## Prkaa2 (5'-AMP-activated protein kinase catalytic subunit alpha-2) in Rattus norvegicus [Q09137]

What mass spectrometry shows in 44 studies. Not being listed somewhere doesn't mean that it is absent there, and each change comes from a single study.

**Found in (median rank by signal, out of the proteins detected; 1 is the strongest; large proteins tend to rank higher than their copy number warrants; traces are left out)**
  left atrium; #850 of 5600 (1 study)
  right atrium; #950 of 5700 (1 study)
  left ventricle; #970 of 5400 (1 study)
  right ventricle; #1000 of 5300 (1 study)
  heart ventricle; #670 of 2100 (1 study)
  heart left ventricle; #840 of 3300 (4 studies, 710 to 1200)
  heart; #1200 of 4000 (11 studies, middle half 770 to 1400)
  skeletal muscle; #1000 of 2600 (2 studies, 500 to 1500)
  cardiomyocytes; #1500 of 5500 (1 study)
  hippocampus; #2000 of 8000 (3 studies, 1900 to 3900)
  muscle; #990 of 1400 (1 study)
  liver; #1800 of 3500 (10 studies, middle half 1500 to 1900)
  INS-1 832/13 cells; #1900 of 3200 (1 study)
  kidney tubules; #2600 of 5900 (1 study)
  kidney; #2800 of 6200 (4 studies, 1400 to 3100)
  frontal cortex; #3100 of 6700 (1 study)
  brain; #2900 of 5500 (2 studies, 1800 to 4000)
  submandibular gland; #2800 of 4700 (1 study)
  glomerulus; #3600 of 6200 (1 study)
  spinal cord; #3600 of 6000 (2 studies, 3100 to 4100)
  primitive heart tube; #4100 of 7100 (1 study)
  neurointermediate lobe of pituitary; #4700 of 7000 (1 study)
  INS-1E cells; #5800 of 10000 (1 study)

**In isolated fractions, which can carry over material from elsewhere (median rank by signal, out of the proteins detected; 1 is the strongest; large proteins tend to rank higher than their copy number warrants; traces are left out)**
  liver, microsomes; #1600 of 5400 (1 study)

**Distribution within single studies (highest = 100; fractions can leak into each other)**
  skeletal muscle 100, heart 44, liver 32, kidney 18, down to lung 4
  skeletal muscle 100, kidney 39, lung 25

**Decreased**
  Tbx18 transduction vs GFP transduction [neonatal rat ventricular myocytes in culture]: 1.9-fold (n=5)

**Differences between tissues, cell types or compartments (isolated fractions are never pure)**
  kidney vs lung [Rattus norvegicus]: 4.8-fold higher (n=8, technical repeats)
  liver vs brain [Rattus norvegicus]: 2.3-fold higher (n=8, technical repeats)
  skeletal muscle vs liver, both fresh frozen [Rattus norvegicus]: 2.2-fold higher (n=4)
  skeletal muscle vs heart [Rattus norvegicus]: 2.7-fold higher (n=8, technical repeats)
  leg muscle vs kidney [Rattus norvegicus]: 2.8-fold higher (n=4)

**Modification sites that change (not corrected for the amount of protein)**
  S377 phosphorylation (Q09137): myocardial hypertrophy and fibrosis model vs control [rat cardiac cells in an in vitro model of myocardial hypertrophy and fibrosis]: 1.6-fold lower (n=3)
  S491 phosphorylation (Q09137): cyclosporine A (3 days) vs saline vehicle [kidney of Wistar rats]: 1.4-fold lower (n=4)